Title: Escherichia coli Periplasmic protein TorT (torT)

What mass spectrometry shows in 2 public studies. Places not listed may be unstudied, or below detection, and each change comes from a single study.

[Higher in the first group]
uropathogenic Escherichia coli CFT073 cells grown in MOPS glucose minimal medium | fur deletion vs wild type, anaerobic growth | 2.3-fold (n=3)
Escherichia coli K-12 MG1655 cells grown in MOPS glucose minimal medium | fur deletion vs wild type, anaerobic growth | 3.5-fold (n=3)
Escherichia coli K-12 MG1655 cells grown in Gutnick minimal medium and nitrogen-starved for 24 h | sdsR deletion vs wild type | 1.3-fold (n=3)

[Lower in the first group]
Escherichia coli K-12 MG1655 cells grown in Gutnick minimal medium and nitrogen-starved for 24 h | hfq deletion vs wild type | 1.8-fold (n=3)